## Homo sapiens BHLHA15 Class A basic helix-loop-helix protein 15 [Q7RTS1]

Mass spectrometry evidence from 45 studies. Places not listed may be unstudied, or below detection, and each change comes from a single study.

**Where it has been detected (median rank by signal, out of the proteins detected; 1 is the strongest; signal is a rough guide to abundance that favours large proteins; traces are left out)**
  exocrine pancreas [no. 840 of 5800 (2 studies, 800 to 870)]
  TT cells [no. 1000 of 8100 (1 study)]
  COR-L24 cells [no. 1100 of 8500 (1 study)]
  AMO-1 cells [no. 1300 of 3900 (2 studies, 940 to 1600)]
  SU.86.86 cells [no. 1800 of 7900 (1 study)]
  bone marrow plasma cells [no. 1500 of 4900 (2 studies, 750 to 2300)]
  pancreas [no. 1900 of 4500 (3 studies, 810 to 3200)]
  KYSE-270 cells [no. 2700 of 8300 (1 study)]
  exocrine pancreas parenchyma [no. 2400 of 5900 (1 study)]
  RPMI-8226 cells [no. 3000 of 6200 (2 studies, 2500 to 3400)]
  LP-1 cells [no. 3500 of 8100 (1 study)]
  prostate cancer organoids [no. 3300 of 7100 (1 study)]
  HepG2 cells [no. 3400 of 7300 (3 studies, 1900 to 6400)]
  MM.1S cells [no. 2600 of 4200 (2 studies, 2600 to 2700)]
  LNCaP AI cells [no. 3600 of 6700 (1 study)]
  pancreatic islets [no. 3700 of 6900 (1 study)]
  Huh7 cells (Homo sapiens with MERS coronavirus) [no. 4200 of 6900 (1 study)]
  OPM-2 cells [no. 4600 of 8100 (1 study)]
  Huh7 cells [no. 4400 of 7100 (4 studies, 730 to 7200)]
  LNCaP cells [no. 4800 of 7700 (2 studies, 3800 to 5700)]
  lung [no. 5300 of 8800 (1 study)]
  colorectal tumor [no. 5900 of 10000 (1 study)]

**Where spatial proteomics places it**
  nucleus [NCI-H727 cells]

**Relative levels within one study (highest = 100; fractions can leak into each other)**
  SK-BR-3 cells 100, HCC1187 cells 90, HCC1937 cells 46, BT-549 cells 35, down to MCF7 cells 17
  TT cells 100, COR-L24 cells 88, SU.86.86 cells 50, KYSE-270 cells 28

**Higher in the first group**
  EBV infection (4 days) vs uninfected — primary B cells isolated from human peripheral blood and cultured — 3.8-fold (n=3)
  EBV infection (7 days) vs uninfected — primary B cells isolated from human peripheral blood and cultured — 9.5-fold (n=3)
  EBV infection (14 days) vs uninfected — primary B cells isolated from human peripheral blood and cultured — 15-fold (n=3)
  EBV infection (28 days) vs uninfected — primary B cells isolated from human peripheral blood and cultured — 35-fold (n=3)
  20 µM E2 vs untreated — human BT474 breast cancer cells — 1.6-fold (n=4)
  covalent PIN1 inhibitor CL74 vs DMSO — cultured human cells — 1.6-fold (n=2)
  auxin-induced UPF1 depletion (6 h) vs DMSO — human HCT116 cells with auxin-inducible degron-tagged UPF1 — 1.6-fold (n=4)
  auxin-induced UPF1 depletion (12 h) vs DMSO — human HCT116 cells with auxin-inducible degron-tagged UPF1 — 2.9-fold (n=3)
  auxin-induced UPF1 depletion (15 h) vs DMSO — human HCT116 cells with auxin-inducible degron-tagged UPF1 — 3.5-fold (n=5)
  auxin-induced UPF1 depletion (18 h) vs DMSO — human HCT116 cells with auxin-inducible degron-tagged UPF1 — 3.2-fold (n=5)
  auxin-induced UPF1 depletion (24 h) vs DMSO — human HCT116 cells with auxin-inducible degron-tagged UPF1 — 3.5-fold (n=4)
  25 µM mitragynine (24 h) vs DMSO vehicle — human HT-29 colorectal adenocarcinoma cells — quantified only in 25 µM mitragynine (n=5)
  50 µM mitragynine (24 h) vs DMSO vehicle — human HT-29 colorectal adenocarcinoma cells — quantified only in 50 µM mitragynine (n=5)
  CTL019 CAR-T cells (3 days) vs no CAR-T cells, non-targeting control — human JeKo-1 mantle cell lymphoma cells with CRISPR activation — 2.7-fold (n=3)
  LNCaP prostate cancer cells vs benign RWPE-1 cells, both in MEM — human LNCaP prostate cancer cells vs human RWPE-1 benign prostate epithelial cells — 3.6-fold (n=3)
  10 nM R1881 vs ethanol vehicle — human LNCaP cells grown in charcoal-stripped serum medium — 2.4-fold (n=3)
  E14 (1 µM, 18 h) vs DMSO — human MM.1S multiple myeloma cells — 2.3-fold (n=4)
  compound T (48 h) vs DMSO — human NCI-H660 cells — 2.1-fold (n=3)
  DOT1L inhibitor plus EZH2 inhibitor vs DMSO — human OCI-Ly18 diffuse large B cell lymphoma cells — quantified only in Combination (n=4)
  EZH2 inhibitor vs DMSO — human OCI-Ly8 diffuse large B cell lymphoma cells — quantified only in EZH2 inhibitor (n=4)
  DOT1L inhibitor plus EZH2 inhibitor vs DMSO — human OCI-Ly8 diffuse large B cell lymphoma cells — quantified only in Combination (n=4)
  compound T (48 h) vs DMSO — human PC3 cells — quantified only in PC3 T (n=3)
  hypoxia vs normoxia, both at pH 6.4 — human SW1222 colorectal cancer cells — 5.5-fold (n=3)
  acidic pH 6.4 vs pH 7.4, both in hypoxia — human SW1222 colorectal cancer cells — 4.6-fold (n=3)
  SW620 vs SW480 cells — human SW620 colorectal adenocarcinoma cells vs human SW480 colorectal adenocarcinoma cells — 1.6-fold (n=3)

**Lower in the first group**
  neoplastic parenchyma vs histologically healthy acinar parenchyma — microdissected parenchymal regions of pancreas from pancreatic ductal adenocarcinoma patients — 4.3-fold (n=9)
  PRMT6 knockout vs wild type — human HepG2 cells — 1.5-fold (n=3)
  day 3 of neuronal differentiation vs undifferentiated iPSCs — human KOLF2.1J iPSCs differentiated into neurons in culture — quantified only in day 0 (n=5)
  dexamethasone vs solvent control — human MM1.S multiple myeloma cells — 2-fold (n=4)
  dexamethasone plus spironolactone 10 µM vs solvent control — human MM1.S multiple myeloma cells — 3.1-fold (n=4)
  acinar cell carcinoma vs normal — formalin-fixed paraffin-embedded pancreas tissue from people — quantified only in normal (n=9)
  pancreatoblastoma vs normal — formalin-fixed paraffin-embedded pancreas tissue from people — quantified only in normal (n=9)
  pancreatic ductal adenocarcinoma vs normal — formalin-fixed paraffin-embedded pancreas tissue from people — quantified only in normal (n=9)
  ZNF217 knockout vs wild type — human RC-K8 lymphoma cell clones — 2.4-fold (n=4)

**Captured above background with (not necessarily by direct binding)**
  EHMT2-BirA*Flag pull-down vs BirA*Flag alone — streptavidin pull-downs from human HEK293 cells — quantified only in EHMT2 BioID (n=3)

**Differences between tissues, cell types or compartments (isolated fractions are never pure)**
  islets vs exocrine tissue, non-pregnant — Homo sapiens — 4.3-fold lower (n=6)

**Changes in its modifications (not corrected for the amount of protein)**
  K39 acetylation (Q7RTS1): KANSL2 knockout vs wild type — human JJN3 multiple myeloma cells — 1.7-fold higher (n=4)
  S72 phosphorylation (Q7RTS1): ZNF217 knockout vs wild type — human RC-K8 lymphoma cell clones — 3.4-fold lower (n=4)